== nlp-26 (Neuropeptide-Like Protein), Caenorhabditis elegans [Q9XWN4] ==

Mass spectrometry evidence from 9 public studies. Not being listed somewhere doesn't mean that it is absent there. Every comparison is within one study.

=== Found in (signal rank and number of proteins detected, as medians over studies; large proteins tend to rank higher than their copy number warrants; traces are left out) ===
whole body; #970 of 5100 (4 studies, 840 to 1200)
young adult; #1000 of 5400 (1 study)
whole animal; #2400 of 5000 (3 studies, 1800 to 3300)

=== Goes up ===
whole L1 larvae of Caenorhabditis elegans (wild type N2); UV-B (60 mJ/cm2, 6 h) vs mock treatment: 1.9x (n=5)
whole L1 larvae of Caenorhabditis elegans lin-52(n771) mutants; UV-B (60 mJ/cm2, 6 h) vs mock treatment: 1.5x (n=5)
whole adult C. elegans worms; daf-2(e1370) vs wild type, both at day 15 of adulthood: 2.6x (n=4)

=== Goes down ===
whole Caenorhabditis elegans worms; ufd-3 mutant vs wild type: 8.1x (n=3)
whole adult C. elegans worms; day 5 vs day 1 of adulthood, wild type: 1.8x (n=4)
whole adult C. elegans worms; day 15 vs day 1 of adulthood, wild type: 3.6x (n=4)
whole adult Caenorhabditis elegans worms fed E. coli HT115; ncl-1 RNAi vs control RNAi at adult day 6: 1.5x (n=5)